== alaS3 (Alanine--tRNA ligase) in Rhizobium favelukesii [W6RUH3] ==

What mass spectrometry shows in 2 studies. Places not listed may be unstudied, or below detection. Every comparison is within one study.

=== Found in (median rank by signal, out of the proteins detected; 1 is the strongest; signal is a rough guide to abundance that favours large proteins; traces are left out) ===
cultured cells; no. 330 of 3300 (1 study)

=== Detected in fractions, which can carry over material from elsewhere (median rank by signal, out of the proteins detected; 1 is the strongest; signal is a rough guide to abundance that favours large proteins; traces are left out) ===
cultured cells, membranes; no. 51 of 2800 (1 study)
cultured cells, cytosol; no. 200 of 1800 (1 study)